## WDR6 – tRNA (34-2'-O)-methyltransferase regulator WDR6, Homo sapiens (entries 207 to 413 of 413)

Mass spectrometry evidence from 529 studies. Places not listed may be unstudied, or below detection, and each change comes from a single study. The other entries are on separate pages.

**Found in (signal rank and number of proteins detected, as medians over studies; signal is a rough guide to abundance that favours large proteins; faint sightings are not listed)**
* iPSC-derived dopaminergic neurons | no. 4100 of 8800 (1 study)
* HT-29 cells | no. 4200 of 9100 (3 studies, 4000 to 4600)
* VCaP cells | no. 3700 of 7100 (1 study)
* A549-ACE2 cells (Homo sapiens with Severe acute respiratory syndrome-related coronavirus) | no. 3300 of 5700 (1 study)
* NCI-H2030 cells | no. 3500 of 6500 (2 studies, 3000 to 4000)
* iPSC-derived neural cells | no. 4000 of 8300 (1 study)
* Huh7 cells | no. 3800 of 7600 (7 studies, 2900 to 4600)
* HFFF2 cells (Homo sapiens with Human betaherpesvirus 5) | no. 3600 of 6800 (1 study)
* craniopharyngioma | no. 3200 of 5300 (1 study)
* DKFZ-BT40 cells | no. 3300 of 5600 (1 study)
* cancer-associated fibroblasts | no. 3500 of 6400 (1 study)
* DKFZ-BT66 cells | no. 3300 of 5700 (1 study)
* H4 cells | no. 3200 of 5100 (1 study)
* MM.1S cells | no. 3700 of 6800 (5 studies, 2000 to 4400)
* SNU-C5 cells (Homo sapiens with Escherichia coli) | no. 4200 of 9100 (1 study)
* KURAMOCHI cells | no. 3200 of 5100 (1 study)
* A549-ACE2 cells (Homo sapiens with Severe acute respiratory syndrome coronavirus 2) | no. 3300 of 5400 (2 studies)
* KM12L4a cells | no. 3400 of 5600 (1 study)
* T cells | no. 3200 of 5100 (3 studies, 2600 to 3400)
* OE33 cells | no. 3300 of 5500 (1 study)
* H1299 cells | no. 3900 of 7500 (2 studies, 2900 to 4900)
* Calu-3 cells (Homo sapiens with Severe acute respiratory syndrome coronavirus 2) | no. 3900 of 7400 (3 studies, 1700 to 5000)
* brain endothelial cells | no. 4200 of 8500 (1 study)
* A549-ACE2 cells | no. 3300 of 5400 (2 studies, 3300 to 3400)
* MV4-11 cells | no. 3900 of 7400 (3 studies, 3500 to 5100)
* SNU-C5 cells | no. 4000 of 8000 (1 study)
* coronary artery endothelial cells | no. 3100 of 4800 (2 studies)
* endothelial colony forming cells | no. 4100 of 8300 (1 study)
* cardiac endothelial cells | no. 4200 of 8400 (1 study)
* lung endothelial cells | no. 4200 of 8500 (1 study)
* cerebral organoids | no. 3600 of 6500 (4 studies, 3000 to 5300)
* CD8+ CAR-T cells | no. 3600 of 6400 (1 study)
* brain | no. 3200 of 5100 (1 study)
* HFF-1 cells (Homo sapiens with Human betaherpesvirus 5) | no. 3200 of 5100 (1 study)
* GAMG cells | no. 3800 of 7000 (2 studies, 3600 to 4000)
* pancreatic islets | no. 3500 of 5800 (2 studies, 2900 to 4000)
* SU.86.86 cells | no. 4100 of 7900 (1 study)
* A-498 cells | no. 3900 of 7400 (1 study)
* HMy2.C1R cells | no. 4000 of 7700 (1 study)
* kidney endothelial cells | no. 4200 of 8500 (1 study)
* HCT-15 cells | no. 3400 of 5400 (1 study)
* HepG2 cells | no. 3900 of 7200 (15 studies, middle half 3100 to 4100)
* pericytes | no. 3700 of 6500 (1 study)
* Panc-1 cells | no. 3700 of 6600 (5 studies, 3100 to 5200)
* Huh7 cells (Homo sapiens with MERS coronavirus) | no. 3800 of 6900 (1 study)
* U-87 MG cells | no. 4100 of 7900 (2 studies, 3900 to 4400)
* aortic endothelial cells | no. 4300 of 8600 (1 study)
* giant cell tumor of bone cells | no. 3900 of 7000 (1 study)
* A673 cells | no. 3700 of 6300 (1 study)
* H441 cells | no. 4100 of 7700 (2 studies, 3700 to 4400)
* monocyte-derived macrophages | no. 3500 of 5700 (1 study)
* cancer cell lines | no. 3900 of 6900 (2 studies, 3100 to 4700)
* dermal fibroblasts | no. 3700 of 6100 (4 studies, 2700 to 4200)
* RCC4 cells | no. 3700 of 6300 (1 study)
* T-ALL cells | no. 4000 of 7500 (1 study)
* bronchial epithelial cells | no. 3500 of 5500 (1 study)
* CD34+ hematopoietic stem/progenitor cells | no. 3900 of 7000 (1 study)
* fibroblasts (Homo sapiens with Human betaherpesvirus 5) | no. 3900 of 6900 (1 study)
* iPSC-derived endothelial cells | no. 3900 of 6700 (1 study)
* HPNE cells | no. 3300 of 4900 (1 study)
* Kasumi-1 cells | no. 3400 of 5000 (2 studies, 2700 to 4100)
* CD4+ CAR-T cells | no. 3400 of 5100 (1 study)
* THP-1 cells (Homo sapiens with Semliki Forest virus) | no. 3300 of 4900 (1 study)
* JHOC-5 cells | no. 4000 of 6900 (2 studies, 2600 to 5300)
* bone marrow mesenchymal stromal cells | no. 3700 of 5800 (1 study)
* A549 cells | no. 4200 of 7500 (11 studies, middle half 4000 to 4800)
* bone marrow plasma cells | no. 3700 of 5900 (1 study)
* MCF-7 cells | no. 4300 of 7800 (11 studies, middle half 3100 to 4800)
* SW620 cells | no. 4000 of 6800 (3 studies, 3700 to 4600)
* KM12C cells | no. 4000 of 6800 (1 study)
* liver endothelial cells | no. 4500 of 8400 (1 study)
* jejunal enteroids | no. 4000 of 6700 (1 study)
* KM12SM cells | no. 4000 of 6700 (1 study)
* PEO1 cells | no. 3900 of 6300 (1 study)
* granulosa cells | no. 3700 of 5700 (1 study)
* Huh7 cells (Homo sapiens with SARS coronavirus) | no. 3900 of 6500 (1 study)
* fibroblasts | no. 4200 of 7300 (3 studies, 3900 to 4500)
* sperm | no. 4000 of 6800 (2 studies, 2900 to 5200)
* A549-hACE2 cells (Homo sapiens with Severe acute respiratory syndrome coronavirus 2) | no. 4000 of 6700 (1 study)
* A549-hACE2 cells | no. 4000 of 6700 (1 study)
* prostate cancer cells | no. 4900 of 9600 (1 study)
* A549 cells (Homo sapiens with Human adenovirus C serotype 5) | no. 3700 of 5600 (1 study)
* pericytes (Homo sapiens with Human immunodeficiency virus 1 with Severe acute respiratory syndrome coronavirus 2) | no. 4000 of 6500 (1 study)
* A431 cells | no. 4400 of 8000 (2 studies, 3700 to 5200)
* Jurkat cells | no. 4300 of 7500 (9 studies, middle half 3400 to 4600)
* HaCaT cells | no. 4700 of 9000 (2 studies, 4500 to 4900)
* breast tumor | no. 4100 of 6700 (1 study)
* Ishikawa cells | no. 4100 of 6800 (1 study)
* BE(2)-C cells | no. 4400 of 7400 (1 study)
* A549 cells (Homo sapiens with Influenza B virus) | no. 3700 of 5300 (1 study)
* bronchial epithelial cells (Homo sapiens with Severe acute respiratory syndrome-related coronavirus) | no. 3700 of 5400 (1 study)
* organotypic epidermis | no. 4200 of 6700 (1 study)
* pericytes (Homo sapiens with Severe acute respiratory syndrome coronavirus 2) | no. 4100 of 6500 (1 study)
* peripheral blood AML blasts | no. 3800 of 5500 (1 study)
* dermal microvascular endothelial cells | no. 4200 of 6700 (2 studies, 4000 to 4500)
* Ramos cells | no. 4200 of 6600 (3 studies, 2900 to 4600)
* THP-1 macrophages (Homo sapiens with Vaccinia virus) | no. 4400 of 7200 (1 study)
* ovarian tumor | no. 4500 of 7300 (1 study)
* microglia | no. 4500 of 7200 (1 study)
* GSC456 glioblastoma stem cells | no. 4400 of 7000 (1 study)
* bone marrow mesenchymal stem cells | no. 4400 of 7100 (1 study)
* NCI-H292 cells | no. 4100 of 6000 (1 study)
* medulloblastoma | no. 4600 of 7700 (2 studies, 4100 to 5100)
* fibroblasts (Homo sapiens with Murine respirovirus) | no. 4500 of 7300 (1 study)
* NB4 cells | no. 4100 of 6000 (1 study)
* THP-1 macrophages | no. 4500 of 7100 (1 study)
* colon cancer cells | no. 4200 of 6100 (1 study)
* cardiac organoids | no. 4300 of 6600 (1 study)
* OCI-AML5 cells | no. 4100 of 5900 (1 study)
* TT cells | no. 4900 of 8100 (1 study)
* BT-474 cells | no. 4200 of 6100 (3 studies, 2000 to 4800)
* LNCaP AI cells | no. 4500 of 6700 (1 study)
* iPSC-derived astrocytes | no. 4600 of 6900 (3 studies, 3200 to 4700)
* iPSC-derived retinal pigment epithelium | no. 4800 of 7600 (1 study)
* osteosarcoma cells | no. 4700 of 7100 (1 study)
* osteoblasts | no. 4800 of 7100 (1 study)
* iPSC-derived cardiomyocytes | no. 6000 of 11000 (1 study)
* renal proximal tubular epithelial cells (Homo sapiens with BK polyomavirus) | no. 5000 of 7500 (1 study)
* medulloblastoma tumor | no. 5200 of 8300 (1 study)
* retinal pigment epithelium | no. 4900 of 7100 (1 study)
* renal proximal tubular epithelial cells | no. 5100 of 7500 (1 study)
* RC-K8 cells | no. 5200 of 7800 (1 study)
* MEL202 R625G-DEG cells | no. 5300 of 7900 (1 study)
* iPSC-derived neuronal cells | no. 5200 of 7600 (1 study)
* lung | no. 5900 of 9800 (2 studies)
* BT-20 cells | no. 5400 of 8100 (1 study)

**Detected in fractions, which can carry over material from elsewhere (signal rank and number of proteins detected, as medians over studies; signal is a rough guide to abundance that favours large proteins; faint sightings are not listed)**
* HEK293T cells, extracellular vesicles | no. 300 of 2300 (4 studies, 240 to 480)
* HEK293T cells, lysosomes | no. 400 of 2700 (1 study)
* HEK293 cells, chromatin | no. 780 of 4500 (1 study)
* HEK293 cells, Sarkosyl-soluble fraction | no. 710 of 3300 (1 study)
* HEK293 cells, polysome fractions 9-10 | no. 780 of 2900 (1 study)
* HEK293 cells, mitochondria | no. 1300 of 5600 (2 studies, 590 to 1900)
* HEK293T cells, microsomes | no. 1600 of 6400 (1 study)
* HEK293F cells, nucleus | no. 1400 of 5100 (1 study)

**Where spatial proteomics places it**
* cytosol | NCI-H1975 cells, NCI-H2009 cells, NCI-H727 cells, SGBS preadipocytes, A549 cells
* cytosol, including cytoskeleton | HCC827 cells, MCF7 cells, NCI-H322 cells, U251 cells

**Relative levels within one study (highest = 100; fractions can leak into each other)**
* hepatic stellate cells 100, liver sinusoidal endothelial cells 79, hepatocytes 17, Kupffer cells 3
* RKO cells 100, induced pluripotent stem cells 49, HT-29 cells 31
* COR-L24 cells 100, KYSE-270 cells 93, SU.86.86 cells 74, TT cells 47
* HEK293T cells 100, Jurkat cells 44, SK-N-AS cells 43, CAL-33 cells 17
* HEK293T cells 100, U2OS cells 64, RPE1 cells 59, HCT116 cells 55
* SNU-182 cells 100, HepG2 cells 88, PLC/PRF/5 cells 87, HLE cells 74, down to SNU-387 cells 29
* SK-MEL-2 cells 100, NCI-H1975 cells 95, BLM cells 93, SK-MEL-147 cells 89, down to MCF7 cells 36
* MIA PaCa-2 cells 100, SW1990 cells 48, AsPC-1 cells 47, Panc 10.05 cells 43, down to PANC-1 cells 36
* fractions of neural stem cells: nucleus 100, whole 42, cytosol 40
* fractions of HEK293T cells: microsomes 100, whole 56, REEP5-positive ER membrane vesicles 55
* fractions of HEK293T cells: microsomes 100, whole 62, SEC61b-positive ER membrane vesicles 53
* fractions of MDA-MB-231 cells: small extracellular vesicles 100, blebbisomes 90, motile vesicles 69, large extracellular vesicles 46

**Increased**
* EBV infection (2 days) vs uninfected — primary B cells isolated from human peripheral blood and cultured — 2.1x (n=3)
* EBV infection (4 days) vs uninfected — primary B cells isolated from human peripheral blood and cultured — 2x (n=3)
* EBV infection (7 days) vs uninfected — primary B cells isolated from human peripheral blood and cultured — 2x (n=3)
* EBV infection (14 days) vs uninfected — primary B cells isolated from human peripheral blood and cultured — 1.8x (n=3)
* EBV infection (28 days) vs uninfected — primary B cells isolated from human peripheral blood and cultured — 1.8x (n=3)
* DZNep vs vehicle, SARS-CoV infected — primary normal human bronchial epithelial cells (NHBE) grown in culture — 1.6x (n=6)
* chronic BRAF-inhibitor resistant vs parental, both DMSO-treated — human K029A melanoma cells — 2.2x (n=3)
* imatinib-resistant ImR vs parental K562, both drug-free — human K562 chronic myeloid leukemia cells and their imatinib-resistant derivative ImR — 1.6x (n=4)
* 3T3-L1A-derived extracellular vesicles (2 µg/ml, 48 h) vs untreated — human MCF-7 breast cancer cells — 1.6x (n=9)
* PC3 prostate cancer cells vs benign RWPE-1 cells, both in MEM — human PC3 prostate cancer cells vs human RWPE-1 benign prostate epithelial cells — 1.5x (n=3)
* 500 nM decitabine vs untreated — human SKOV3-IP1 ovarian cancer cells — 1.6x (n=3)

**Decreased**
* dexamethasone (1 µM, 48 h) vs untreated — human A549 lung adenocarcinoma cells — 1.6x (n=4)
* influenza A virus infection (18 h) vs mock — human A549 cells — 1.6x (n=3)
* osteogenic induction for 14 days vs growth medium (day 0), mock control cells — human ASC/TERT1 adipose-derived mesenchymal stem cells carrying an empty vector — 1.5x (n=3)
* osteogenic induction for 14 days vs growth medium (day 0), control shRNA cells — human ASC/TERT1 adipose-derived mesenchymal stem cells carrying a control shRNA vector — 1.5x (n=3)
* prototypic OROV BeAn infection vs mock — brain organoids derived from human induced pluripotent stem cells — 3.9x (n=3)
* novel reassortant OROV infection vs mock — brain organoids derived from human induced pluripotent stem cells — 3.3x (n=3)
* STM METTL3 inhibitor vs DMSO — cultured human cells — 1.5x (n=4)
* conversion into adipocyte-like cells vs non-converted fibroblasts — normal human dermal fibroblasts cultured in vitro — quantified only in Fibroblasts (n=6)
* COX6B1 knockout vs wild type — human HEK293 cells — 2.1x (n=3)
* ATP5F1B knockout vs wild type — human HEK293 cells — 2x (n=3)
* SDHA knockout vs control — human HEK293 cells — 2.2x (n=3)
* hypoxia (1% O2, 1 week) vs normoxia (21% O2) — human HEK293 wild-type cells — 1.9x (n=3)
* chronic heat stress 39 °C for 1 day vs 37 °C, Hsp90α knockout — human HEK293T cells — 1.5x (n=3)
* chronic heat stress 39 °C for 4 days vs 37 °C, Hsp90α knockout — human HEK293T cells — 1.6x (n=3)
* narciclasine (24 h) vs DMSO — human HMC3 microglial cells — 1.8x (n=3)
* DMAG-17 (3 days) vs untreated — proliferative early-passage human IMR90 lung fibroblasts — 1.6x (n=3)
* induced hepatocytes vs iPSCs, both control — induced hepatocytes differentiated from human iPSCs in culture vs human induced pluripotent stem cells — 2.6x (n=5)
* day 4 vs day 0 of neuronal differentiation — H9 human embryonic stem cells differentiating into induced neurons by NGN2 induction — 1.5x (n=2)
* day 6 vs day 0 of neuronal differentiation — H9 human embryonic stem cells differentiating into induced neurons by NGN2 induction — 1.4x (n=2)
* day 40 neurons vs undifferentiated iPSCs — human iPSC-derived NGN2-induced glial-free excitatory neurons (igNeurons) differentiated from iPSCs — 1.6x (n=3)
* H1N1 (MOI 5, 48 h) vs mock infection — human iPSC-derived (KOLF2.1J) neurons differentiated for 21 days — 1.5x (n=3)
* basal-out suspension culture vs Matrigel culture, both in differentiation medium for 6 days — human jejunal enteroids derived from adult stem cells — 5.3x (n=4)
* apical-out suspension culture vs Matrigel culture, both in differentiation medium for 6 days — human jejunal enteroids derived from adult stem cells — 8.9x (n=4)
* compound T (48 h) vs DMSO — human LNCaP cells — 1.9x (n=3)
* co-culture with neural progenitor cells vs spheroids alone — human MCF-7 breast cancer cells FACS-sorted from 3D spheroids — 1.5x (n=4)
* tamoxifen-resistant (TAMR) vs parental, both serum-starved and unstimulated — human MCF7 breast cancer cells — 2.2x (n=3)
* palbociclib (7 days) vs DMSO — serum-free culture medium of human MDA-MB-231 breast cancer cells — 1.6x (n=3)
* radioresistant vs parental (radiosensitive) — human MDA-MB-231 triple-negative breast cancer cells — 1.5x (n=3)
* E14 (1 µM, 18 h) vs DMSO — human MM.1S multiple myeloma cells — 1.7x (n=4)
* 5 uM brequinar (24 h) vs DMSO — human PaTu-8988T pancreatic cancer cells — 1.4x (n=3)
* STAU1 knockdown vs control — human RD embryonal rhabdomyosarcoma cells — 1.9x (n=3)
* SW620 vs SW480 cells — human SW620 colorectal adenocarcinoma cells vs human SW480 colorectal adenocarcinoma cells — 1.3x (n=3)
* temozolomide for 6 days vs untreated — human U251 glioblastoma cells under continuous temozolomide treatment — 1.6x (n=5)

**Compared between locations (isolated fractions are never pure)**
* nucleus vs cytosol, resting cells — Homo sapiens CD4+ T cells — 2x lower (n=3)
* membrane/organelle fraction vs cytosol, resting cells — Homo sapiens CD4+ T cells — 2.2x lower (n=3)
* nucleus vs cytoplasm in mock-infected cells — Homo sapiens cultured cells — 33x higher (n=4)
* nuclear fraction vs cytoplasmic fraction — Homo sapiens HEK293F cells — 3.6x higher (n=4)
* microsomes vs cell lysate — human HEK293T cells expressing cleavable epitope-tagged REEP5 — 1.7x higher (n=3)
* microsomes vs cell lysate — human HEK293T cells expressing cleavable epitope-tagged SEC61b — 1.5x higher (n=3)
* hepatic stellate cells vs hepatocytes — Homo sapiens — 5.1x higher (n=3)
* KURAMOCHI vs OVSAHO cells — Homo sapiens — 1.5x lower (n=6)
* KURAMOCHI vs CAOV3 cells — Homo sapiens — 1.7x lower (n=6)
* liver sinusoidal endothelial cells vs hepatocytes — Homo sapiens — 4.8x higher (n=3)
* nucleus vs whole cell input — human neural stem cells — 2.2x higher (n=4)
* nucleus vs cytosol — human neural stem cells — 2.3x higher (n=4)
* RKO cells vs iPSCs — Homo sapiens — 2x higher (n=3)

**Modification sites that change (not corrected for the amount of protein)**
* S514 phosphorylation (Q9NNW5): glucagon vs vehicle — human hepatocellular carcinoma cells, phosphopeptide-enriched — quantified only in glucagon (n=4)